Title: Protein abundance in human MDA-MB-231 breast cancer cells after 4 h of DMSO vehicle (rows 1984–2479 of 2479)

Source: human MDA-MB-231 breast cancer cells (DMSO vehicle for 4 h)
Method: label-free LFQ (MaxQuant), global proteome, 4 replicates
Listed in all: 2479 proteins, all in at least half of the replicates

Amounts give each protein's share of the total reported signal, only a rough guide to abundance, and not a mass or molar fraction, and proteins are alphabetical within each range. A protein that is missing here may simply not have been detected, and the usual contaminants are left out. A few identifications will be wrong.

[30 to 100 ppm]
gene	protein name
ACAD8	Isobutyryl-CoA dehydrogenase, mitochondrial
ACAD9	Complex I assembly factor ACAD9, mitochondrial
ACOT13	Acyl-coenzyme A thioesterase 13
ACSL5	Long-chain-fatty-acid--CoA ligase 5
ACSS2	Acetyl-coenzyme A synthetase, cytoplasmic
ADD1	Alpha-adducin
AHNAK2	Protein AHNAK2
ALDH1B1	Aldehyde dehydrogenase X, mitochondrial
ALG5	Dolichyl-phosphate beta-glucosyltransferase
ANKFY1	Rabankyrin-5
ANKRD17	Ankyrin repeat domain-containing protein 17
ANTXR2	Anthrax toxin receptor 2
AP3M1	AP-3 complex subunit mu-1
APPL1	DCC-interacting protein 13-alpha
ARHGEF10	Rho guanine nucleotide exchange factor 10
ARHGEF18	Rho guanine nucleotide exchange factor 18
ARIH1	E3 ubiquitin-protein ligase ARIH1
ATL3	Atlastin-3
ATP2B4	Plasma membrane calcium-transporting ATPase 4
ATP5MG	ATP synthase F(0) complex subunit g, mitochondrial
BABAM1	BRISC and BRCA1-A complex member 1
BICD2	Protein bicaudal D homolog 2
BRD4	Bromodomain-containing protein 4
CARM1	Histone-arginine methyltransferase CARM1
CCDC22	Coiled-coil domain-containing protein 22
CD74	HLA class II histocompatibility antigen gamma chain
CDC42SE2	CDC42 small effector protein 2
CFDP1	Craniofacial development protein 1
CHERP	Calcium homeostasis endoplasmic reticulum protein
CIAO1	Probable cytosolic iron-sulfur protein assembly protein CIAO1
CIAPIN1	Anamorsin
CLGN	Calmegin
CLPP	ATP-dependent Clp protease proteolytic subunit, mitochondrial
COA6	Cytochrome c oxidase assembly factor 6 homolog
COA7	Cytochrome c oxidase assembly factor 7
COMMD9	COMM domain-containing protein 9
COMT	Catechol O-methyltransferase
COPG2	Coatomer subunit gamma-2
COPS3	COP9 signalosome complex subunit 3
CORO7	Coronin-7
CPD	Carboxypeptidase D
CSRP2	Cysteine and glycine-rich protein 2
CTNNB1	Catenin beta-1
CTSC	Dipeptidyl peptidase 1
CUL3	Cullin-3
DAG1	Dystroglycan 1
DCAF8	DDB1- and CUL4-associated factor 8
DCK	Deoxycytidine kinase
DCPS	m7GpppX diphosphatase
DDX10	Probable ATP-dependent RNA helicase DDX10
DDX52	Probable ATP-dependent RNA helicase DDX52
DFFA	DNA fragmentation factor subunit alpha
DHPS	Deoxyhypusine synthase
DHX29	ATP-dependent RNA helicase DHX29
DIABLO	Diablo IAP-binding mitochondrial protein
DNAJC3	DnaJ homolog subfamily C member 3
DNPEP	Aspartyl aminopeptidase
DOCK7	Dedicator of cytokinesis protein 7
DST	Dystonin
ECPAS	Proteasome adapter and scaffold protein ECM29
EDIL3	EGF-like repeat and discoidin I-like domain-containing protein 3
EFL1	Elongation factor-like GTPase 1
EGLN1	Egl nine homolog 1
EHBP1L1	EH domain-binding protein 1-like protein 1
EIF2B1	Translation initiation factor eIF2B subunit alpha
EML2	Echinoderm microtubule-associated protein-like 2
ENPP1	Ectonucleotide pyrophosphatase/phosphodiesterase family member 1
EPS8	Epidermal growth factor receptor kinase substrate 8
ERBIN	Erbin
ESAM	Endothelial cell-selective adhesion molecule
EXOSC8	Exosome complex component RRP43
EXOSC9	Exosome complex component RRP45
FAH	Fumarylacetoacetase
FAT1	Protocadherin Fat 1
FHOD1	FH1/FH2 domain-containing protein 1
FN3KRP	Ketosamine-3-kinase
FOXK1	Forkhead box protein K1
GADD45GIP1	Large ribosomal subunit protein mL64
GEMIN5	Gem-associated protein 5
GLG1	Golgi apparatus protein 1
GLS	Glutaminase kidney isoform, mitochondrial
GMPPA	Mannose-1-phosphate guanylyltransferase regulatory subunit alpha
GNA13	Guanine nucleotide-binding protein subunit alpha-13
GNE	Bifunctional UDP-N-acetylglucosamine 2-epimerase/N-acetylmannosamine kinase
GNL2	Nucleolar GTP-binding protein 2
HIBADH	3-hydroxyisobutyrate dehydrogenase, mitochondrial
HIRIP3	HIRA-interacting protein 3
IGF2BP3	Insulin-like growth factor 2 mRNA-binding protein 3
INF2	Inverted formin-2
IQGAP3	Ras GTPase-activating-like protein IQGAP3
JUN	Transcription factor Jun
KIF11	Kinesin-like protein KIF11
KIF23	Kinesin-like protein KIF23
KYAT3	Kynurenine--oxoglutarate transaminase 3
LAMC1	Laminin subunit gamma-1
LBR	Delta(14)-sterol reductase LBR
LIMCH1	LIM and calponin homology domains-containing protein 1
LNPEP	Leucyl-cystinyl aminopeptidase
LNPK	Endoplasmic reticulum junction formation protein lunapark
LUC7L	Putative RNA-binding protein Luc7-like 1
M0QYT0	RRM domain-containing protein
MAPK3	Mitogen-activated protein kinase 3
MCU	Calcium uniporter protein, mitochondrial
MEAK7	MTOR-associated protein MEAK7
MEPCE	7SK snRNA methylphosphate capping enzyme
MFGE8	Lactadherin
MICAL2	[F-actin]-monooxygenase MICAL2
MLST8	Target of rapamycin complex subunit LST8
MMP14	Matrix metalloproteinase-14
MOB1A/MOB1B	MOB kinase activator 1A
MORF4L1	Mortality factor 4-like protein 1
MRPL13	Large ribosomal subunit protein uL13m
MRPL20	Large ribosomal subunit protein bL20m
MRPL24	Large ribosomal subunit protein uL24m
MRPL27	Large ribosomal subunit protein bL27m
MRPL38	Large ribosomal subunit protein mL38
MRPL43	Large ribosomal subunit protein mL43
MRPL52	Large ribosomal subunit protein mL52
MRPL58	Large ribosomal subunit protein mL62
MRPS18B	Small ribosomal subunit protein mS40
MRPS2	Small ribosomal subunit protein uS2m
MRPS33	Small ribosomal subunit protein mS33
MTHFD1L	Monofunctional C1-tetrahydrofolate synthase, mitochondrial
MYH10	Myosin-10
NAPG	Gamma-soluble NSF attachment protein
NAXE	NAD(P)H-hydrate epimerase
NCKAP1	Nck-associated protein 1
NDUFA12	NADH dehydrogenase [ubiquinone] 1 alpha subcomplex subunit 12
NDUFA13	NADH dehydrogenase [ubiquinone] 1 alpha subcomplex subunit 13
NDUFB4	NADH dehydrogenase [ubiquinone] 1 beta subcomplex subunit 4
NDUFB6	NADH dehydrogenase [ubiquinone] 1 beta subcomplex subunit 6
NDUFS2	NADH dehydrogenase [ubiquinone] iron-sulfur protein 2, mitochondrial
NEK7	Serine/threonine-protein kinase Nek7
NEK9	Serine/threonine-protein kinase Nek9
NEMF	Ribosome quality control complex subunit NEMF
NFATC2	Nuclear factor of activated T-cells, cytoplasmic 2
NFKB1	Nuclear factor NF-kappa-B p105 subunit
NIPSNAP1	Protein NipSnap homolog 1
NIT1	Deaminated glutathione amidase
NOL3	Nucleolar protein 3
NOL6	Nucleolar protein 6
NRDC	Nardilysin
NSD2	Histone-lysine N-methyltransferase NSD2
NUBP1	Cytosolic Fe-S cluster assembly factor NUBP1
NUDT2	Bis(5'-nucleosyl)-tetraphosphatase [asymmetrical]
NUP43	Nucleoporin Nup43
NUP93	Nuclear pore complex protein Nup93
OTUD6B	Deubiquitinase OTUD6B
OXCT1	Succinyl-CoA:3-ketoacid coenzyme A transferase 1, mitochondrial
PBK	Lymphokine-activated killer T-cell-originated protein kinase
PCLAF	PCNA-associated factor
PHGDH	D-3-phosphoglycerate dehydrogenase
PIP4K2A	Phosphatidylinositol 5-phosphate 4-kinase type-2 alpha
PITPNA	Phosphatidylinositol transfer protein alpha isoform
PKN2	Serine/threonine-protein kinase N2
PLAA	Phospholipase A-2-activating protein
PLAUR	Urokinase plasminogen activator surface receptor
PLEKHA5	Pleckstrin homology domain-containing family A member 5
PLS1	Plastin-1
PLXNB2	Plexin-B2
PMPCB	Mitochondrial-processing peptidase subunit beta
PNPLA6	Patatin-like phospholipase domain-containing protein 6
POLR1A	DNA-directed RNA polymerase I subunit RPA1
POLR2L	DNA-directed RNA polymerases I, II, and III subunit RPABC5
POP1	Ribonucleases P/MRP protein subunit POP1
PPHLN1	Periphilin-1
PPID	Peptidyl-prolyl cis-trans isomerase D
PPM1B	Protein phosphatase 1B
PPP1R7	Protein phosphatase 1 regulatory subunit 7
PPP2R1B	Serine/threonine-protein phosphatase 2A 65 kDa regulatory subunit A beta isoform
PPP4R2	Serine/threonine-protein phosphatase 4 regulatory subunit 2
PPWD1	Peptidylprolyl isomerase domain and WD repeat-containing protein 1
PREP	Prolyl endopeptidase
PRKAA1	5'-AMP-activated protein kinase catalytic subunit alpha-1
PSMD8	26S proteasome non-ATPase regulatory subunit 8
PSMG2	Proteasome assembly chaperone 2
PSPH	Phosphoserine phosphatase
PTPN23	Tyrosine-protein phosphatase non-receptor type 23
PUM1	Pumilio homolog 1
PUM3	Pumilio homolog 3
PUS7	Pseudouridylate synthase 7 homolog
QSOX2	Sulfhydryl oxidase 2
QTRT1	Queuine tRNA-ribosyltransferase catalytic subunit 1
RAB2A	Ras-related protein Rab-2A
RAB6A	Ras-related protein Rab-6A
RABGGTB	Geranylgeranyl transferase type-2 subunit beta
RB1	Retinoblastoma-associated protein
RBM10	RNA-binding protein 10
RBM12	RNA-binding protein 12
RBM22	Pre-mRNA-splicing factor RBM22
RBM28	RNA-binding protein 28
RBM42	RNA-binding protein 42
RBPJ	Recombining binding protein suppressor of hairless
REPIN1	DNA-binding protein REPIN1
REXO4	RNA exonuclease 4
RFC1	Replication factor C subunit 1
RFC3	Replication factor C subunit 3
RNF113A	E3 ubiquitin-protein ligase RNF113A
RNF20	E3 ubiquitin-protein ligase BRE1A
RPIA	Ribose-5-phosphate isomerase
RRP1B	Ribosomal RNA processing protein 1 homolog B
RRP9	U3 small nucleolar RNA-interacting protein 2
SARS2	Serine--tRNA ligase, mitochondrial
SCAMP2	Secretory carrier-associated membrane protein 2
SDF2L1	Stromal cell-derived factor 2-like protein 1
SEL1L	Protein sel-1 homolog 1
SETD3	Actin-histidine N-methyltransferase
SLAIN2	SLAIN motif-containing protein 2
SLBP	Histone RNA hairpin-binding protein
SLC27A4	Long-chain fatty acid transport protein 4
SLC4A1AP	Kanadaptin
SLC7A1	High affinity cationic amino acid transporter 1
SMARCA4	SWI/SNF-related matrix-associated actin-dependent regulator of chromatin subfamily A member 4
SPECC1L	Cytospin-A
SPPL2A	Signal peptide peptidase-like 2A
SPRY4	Protein sprouty homolog 4
SSR3	Translocon-associated protein subunit gamma
STK4	Serine/threonine-protein kinase 4
SUZ12	Polycomb protein SUZ12
SYMPK	Symplekin
TACC1	Transforming acidic coiled-coil-containing protein 1
TACC3	Transforming acidic coiled-coil-containing protein 3
TBL1XR1	F-box-like/WD repeat-containing protein TBL1XR1
TBL3	Transducin beta-like protein 3
TEX264	Testis-expressed protein 264
TGFB1I1	Transforming growth factor beta-1-induced transcript 1 protein
THOC1	THO complex subunit 1
THUMPD3	tRNA (guanine(6)-N(2))-methyltransferase THUMP3
TMCO1	Calcium load-activated calcium channel
TMED4	Transmembrane emp24 domain-containing protein 4
TMEM59	Transmembrane protein 59
TMX3	Protein disulfide-isomerase TMX3
TNKS1BP1	182 kDa tankyrase-1-binding protein
TSN	Translin
TTC38	Tetratricopeptide repeat protein 38
UACA	Uveal autoantigen with coiled-coil domains and ankyrin repeats
UBE2E3	Ubiquitin-conjugating enzyme E2 E3
UBE3C	Ubiquitin-protein ligase E3C
UBTF	Nucleolar transcription factor 1
UBXN4	UBX domain-containing protein 4
UFD1	Ubiquitin recognition factor in ER-associated degradation protein 1
UTRN	Utrophin
WDR46	WD repeat-containing protein 46
WRNIP1	ATPase WRNIP1
XPOT	Exportin-T
YIF1B	Protein YIF1B
ZMPSTE24	CAAX prenyl protease 1 homolog
ZNF330	Zinc finger protein 330
ZNF622	Cytoplasmic 60S subunit biogenesis factor ZNF622

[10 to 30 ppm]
gene	name
AAMP	Angio-associated migratory cell protein
ACADVL	Very long-chain specific acyl-CoA dehydrogenase, mitochondrial
ACSF2	Medium-chain acyl-CoA ligase ACSF2, mitochondrial
AFG2B	ATPase family gene 2 protein homolog B
AMPD2	AMP deaminase 2
ANKRD28	Serine/threonine-protein phosphatase 6 regulatory ankyrin repeat subunit A
ANKRD52	Serine/threonine-protein phosphatase 6 regulatory ankyrin repeat subunit C
AP2S1	AP-2 complex subunit sigma
ARFGAP2	ADP-ribosylation factor GTPase-activating protein 2
ARL8B	ADP-ribosylation factor-like protein 8B
ASH2L	Set1/Ash2 histone methyltransferase complex subunit ASH2
ATE1	Arginyl-tRNA--protein transferase 1
ATL2	Atlastin-2
ATP13A1	Endoplasmic reticulum transmembrane helix translocase
BAZ1B	Tyrosine-protein kinase BAZ1B
BCAR3	Breast cancer anti-estrogen resistance protein 3
BCCIP	BRCA2 and CDKN1A-interacting protein
BTAF1	TATA-binding protein-associated factor 172
BUD13	BUD13 homolog
CAMK2G	Calcium/calmodulin-dependent protein kinase type II subunit gamma
CAVIN2	Caveolae-associated protein 2
CC2D1A	Coiled-coil and C2 domain-containing protein 1A
CCDC25	Coiled-coil domain-containing protein 25
CCDC9	Coiled-coil domain-containing protein 9
CD55	Complement decay-accelerating factor
CDCP1	CUB domain-containing protein 1
CGAS	Cyclic GMP-AMP synthase
CHAF1A	Chromatin assembly factor 1 subunit A
CHAF1B	Chromatin assembly factor 1 subunit B
CHMP1A	Charged multivesicular body protein 1a
CHMP1B	Charged multivesicular body protein 1b
CHRAC1	Chromatin accessibility complex protein 1
CMC1	COX assembly mitochondrial protein homolog
CMTR1	Cap-specific mRNA (nucleoside-2'-O-)-methyltransferase 1
CNOT3	CCR4-NOT transcription complex subunit 3
CNPY3	Protein canopy homolog 3
COMMD8	COMM domain-containing protein 8
CRKL	Crk-like protein
CRYZ	Quinone oxidoreductase
CSNK2A2	Casein kinase II subunit alpha'
CTSL	Procathepsin L
CUL4B	Cullin-4B
CUSTOS	Protein CUSTOS
CYP51A1	Lanosterol 14-alpha demethylase
DAPK3	Death-associated protein kinase 3
DCAF1	DDB1- and CUL4-associated factor 1
DDX20	Probable ATP-dependent RNA helicase DDX20
DDX23	Probable ATP-dependent RNA helicase DDX23
DEGS1	Sphingolipid delta(4)-desaturase DES1
DHCR24	Delta(24)-sterol reductase
DIDO1	Death-inducer obliterator 1
DNAAF5	Dynein axonemal assembly factor 5
DNAJC10	DnaJ homolog subfamily C member 10
DUS3L	tRNA-dihydrouridine(47) synthase [NAD(P)(+)]-like
EI24	Etoposide-induced protein 2.4 homolog
ENDOD1	Endonuclease domain-containing 1 protein
ERAL1	GTPase Era, mitochondrial
ERC1	ELKS/Rab6-interacting/CAST family member 1
ERCC6L	DNA excision repair protein ERCC-6-like
EXOC7	Exocyst complex component 7
EXOSC1	Exosome complex component CSL4
EXOSC5	Exosome complex component RRP46
EXOSC7	Exosome complex component RRP42
FADS2	Acyl-CoA 6-desaturase
FKBP15	FK506-binding protein 15
FPGS	Folylpolyglutamate synthase, mitochondrial
FTL	Ferritin light chain
FXR2	RNA-binding protein FXR2
GATAD2B	Transcriptional repressor p66-beta
GATD1	Glutamine amidotransferase-like class 1 domain-containing protein 1
GMNN	Geminin
GNL1	Guanine nucleotide-binding protein-like 1
GNL3L	Guanine nucleotide-binding protein-like 3-like protein
GOLGA3	Golgin subfamily A member 3
GOPC	Golgi-associated PDZ and coiled-coil motif-containing protein
GOSR1	Golgi SNAP receptor complex member 1
GSTM1/GSTM4	Glutathione S-transferase Mu 1
GSTM2	Glutathione S-transferase Mu 2
GTF2A1	Transcription initiation factor IIA subunit 1
GUK1	Guanylate kinase
GYG1	Glycogenin-1
HECTD1	E3 ubiquitin-protein ligase HECTD1
HMGCS1	Hydroxymethylglutaryl-CoA synthase, cytoplasmic
HMGN5	High mobility group nucleosome-binding domain-containing protein 5
ICAM1	Intercellular adhesion molecule 1
IFI35	Interferon-induced 35 kDa protein
IRF2BP2	Interferon regulatory factor 2-binding protein 2
ISCU	Iron-sulfur cluster assembly enzyme ISCU
IVD	Isovaleryl-CoA dehydrogenase, mitochondrial
KDM1A	Lysine-specific histone demethylase 1A
KIF14	Kinesin-like protein KIF14
KIF2A	Kinesin-like protein KIF2A
KIFBP	KIF-binding protein
KPNA1	Importin subunit alpha-5
KPNA3	Importin subunit alpha-4
KRAS	GTPase KRas
L1CAM	Neural cell adhesion molecule L1
LIMD1	LIM domain-containing protein 1
LIMS1	LIM and senescent cell antigen-like-containing domain protein 1
LRWD1	Leucine-rich repeat and WD repeat-containing protein 1
LSM14B	Protein LSM14 homolog B
LTV1	Protein LTV1 homolog
MAP2K1	Dual specificity mitogen-activated protein kinase kinase 1
MAX	Protein max
MDC1	Mediator of DNA damage checkpoint protein 1
MID1	E3 ubiquitin-protein ligase Midline-1
MINK1	Misshapen-like kinase 1
MOGS	Mannosyl-oligosaccharide glucosidase
MORF4L2	Mortality factor 4-like protein 2
MRPL17	Large ribosomal subunit protein bL17m
MRPL35	Large ribosomal subunit protein bL35m
MRPL40	Large ribosomal subunit protein mL40
MRPL48	Large ribosomal subunit protein mL48
MRPS11	Small ribosomal subunit protein uS11m
MRPS28	Small ribosomal subunit protein bS1m
MRPS7	Small ribosomal subunit protein uS7m
MTCH1	Mitochondrial carrier homolog 1
MTHFD2	Bifunctional methylenetetrahydrofolate dehydrogenase/cyclohydrolase, mitochondrial
MVB12A	Multivesicular body subunit 12A
NAGK	N-acetyl-D-glucosamine kinase
NCAPG2	Condensin-2 complex subunit G2
NDC1	Nucleoporin NDC1
NDC80	Kinetochore protein NDC80 homolog
NDUFS7	NADH dehydrogenase [ubiquinone] iron-sulfur protein 7, mitochondrial
NDUFV3	NADH dehydrogenase [ubiquinone] flavoprotein 3, mitochondrial
NECAP2	Adaptin ear-binding coat-associated protein 2
NECTIN2	Nectin-2
NFXL1	NF-X1-type zinc finger protein NFXL1
NIF3L1	NIF3-like protein 1
NOB1	RNA-binding protein NOB1
NPC1	NPC intracellular cholesterol transporter 1
NSRP1	Nuclear speckle splicing regulatory protein 1
NTPCR	Cancer-related nucleoside-triphosphatase
NUP133	Nuclear pore complex protein Nup133
NUP35	Nucleoporin NUP35
NUP37	Nucleoporin Nup37
OARD1	ADP-ribose glycohydrolase OARD1
OSTF1	Osteoclast-stimulating factor 1
PAK4	Serine/threonine-protein kinase PAK 4
PAPOLA	Poly(A) polymerase alpha
PCK2	Phosphoenolpyruvate carboxykinase [GTP], mitochondrial
PCM1	Pericentriolar material 1 protein
PDP1	[Pyruvate dehydrogenase [acetyl-transferring]]-phosphatase 1, mitochondrial
PELO	Protein pelota homolog
PLD3	5'-3' exonuclease PLD3
PLIN2	Perilipin-2
PLOD1	Procollagen-lysine,2-oxoglutarate 5-dioxygenase 1
PLXNA1	Plexin-A1
PNPT1	Polyribonucleotide nucleotidyltransferase 1, mitochondrial
POLD1	DNA polymerase delta catalytic subunit
POLD2	DNA polymerase delta subunit 2
POLD3	DNA polymerase delta subunit 3
POLE4	DNA polymerase epsilon subunit 4
PPIE	Peptidyl-prolyl cis-trans isomerase E
PPP2R5E	Serine/threonine-protein phosphatase 2A 56 kDa regulatory subunit epsilon isoform
PPP6R1	Serine/threonine-protein phosphatase 6 regulatory subunit 1
PRAF2	PRA1 family protein 2
PTCD3	Small ribosomal subunit protein mS39
PTK2	Focal adhesion kinase 1
PTPA	Serine/threonine-protein phosphatase 2A activator
PTPN12	Tyrosine-protein phosphatase non-receptor type 12
RAB11FIP5	Rab11 family-interacting protein 5
RABGGTA	Geranylgeranyl transferase type-2 subunit alpha
RABIF	Guanine nucleotide exchange factor MSS4
RAD21	Double-strand-break repair protein rad21 homolog
RBM27	RNA-binding protein 27
RBM34	RNA-binding protein 34
RBMS1	RNA-binding motif, single-stranded-interacting protein 1
RIOX1	Ribosomal oxygenase 1
RIOX2	Ribosomal oxygenase 2
RIPK1	Receptor-interacting serine/threonine-protein kinase 1
RNF2	E3 ubiquitin-protein ligase RING2
ROMO1	Reactive oxygen species modulator 1
RPAP3	RNA polymerase II-associated protein 3
RPS6KA3	Ribosomal protein S6 kinase alpha-3
SAP30BP	SAP30-binding protein
SCAMP4	Secretory carrier-associated membrane protein 4
SCYL1	N-terminal kinase-like protein
SEC24A	Protein transport protein Sec24A
SEPTIN8	Septin-8
SH3KBP1	SH3 domain-containing kinase-binding protein 1
SLC25A13	Electrogenic aspartate/glutamate antiporter SLC25A13, mitochondrial
SLC35E1	Solute carrier family 35 member E1
SLC9A6	Sodium/hydrogen exchanger 6
SMNDC1	Survival of motor neuron-related-splicing factor 30
SMYD5	Protein-lysine N-trimethyltransferase SMYD5
SNX8	Sorting nexin-8
SP1	Transcription factor Sp1
SPR	Sepiapterin reductase
SRGAP2/SRGAP2B/SRGAP2C	SLIT-ROBO Rho GTPase-activating protein 2
SRRM1	Serine/arginine repetitive matrix protein 1
STAT3	Signal transducer and activator of transcription 3
STK38	Serine/threonine-protein kinase 38
STX5	Syntaxin-5
SUCLA2	Succinate--CoA ligase [ADP-forming] subunit beta, mitochondrial
SUN1	SUN domain-containing protein 1
SUN2	SUN domain-containing protein 2
SYNM	Synemin
TBCE	Tubulin-specific chaperone E
THOC3	THO complex subunit 3
THUMPD1	THUMP domain-containing protein 1
TIGAR	Fructose-2,6-bisphosphatase TIGAR
TLE3	Transducin-like enhancer protein 3
TM9SF3	Transmembrane 9 superfamily member 3
TMED7/TICAM2	Transmembrane emp24 domain-containing protein 7
TMEM192	Transmembrane protein 192
TMEM30A	Cell cycle control protein 50A
TNPO2	Transportin-2
TPBG	Trophoblast glycoprotein
TRIM56	E3 ubiquitin-protein ligase TRIM56
TXLNG	Gamma-taxilin
UBA5	Ubiquitin-like modifier-activating enzyme 5
UBE3A	Ubiquitin-protein ligase E3A
UBL4A	Ubiquitin-like protein 4A
UBR5	E3 ubiquitin-protein ligase UBR5
USP39	Ubiquitin carboxyl-terminal hydrolase 39
VAMP2	Vesicle-associated membrane protein 2
VPS33B	Vacuolar protein sorting-associated protein 33B
VPS37B	Vacuolar protein sorting-associated protein 37B
VPS4A	Vacuolar protein sorting-associated protein 4A
WDR26	WD repeat-containing protein 26
WDR3	WD repeat-containing protein 3
WDR6	tRNA (34-2'-O)-methyltransferase regulator WDR6
WNK1	Serine/threonine-protein kinase WNK1
XRCC1	DNA repair protein XRCC1
XRCC4	DNA repair protein XRCC4
YME1L1	ATP-dependent zinc metalloprotease YME1L1
ZC3H15	Zinc finger CCCH domain-containing protein 15
ZFPL1	Zinc finger protein-like 1
ZNF512	Zinc finger protein 512
ZRANB2	Zinc finger Ran-binding domain-containing protein 2

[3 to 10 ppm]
gene name	name
ABRAXAS2	BRISC complex subunit Abraxas 2
AP3B1	AP-3 complex subunit beta-1
CRNKL1	Crooked neck-like protein 1
DDX55	ATP-dependent RNA helicase DDX55
GRN	Progranulin
HDAC6	Protein deacetylase HDAC6
HELLS	Lymphoid-specific helicase
LARS2	Leucine--tRNA ligase, mitochondrial
POP4	Ribonuclease P protein subunit p29
PPFIBP1	Liprin-beta-1
PRCC	Proline-rich protein PRCC
SHTN1	Shootin-1
SLC35A4	SLC35A4 upstream open reading frame protein
TMTC3	Protein O-mannosyl-transferase TMTC3
WDR70	WD repeat-containing protein 70
YEATS4	YEATS domain-containing protein 4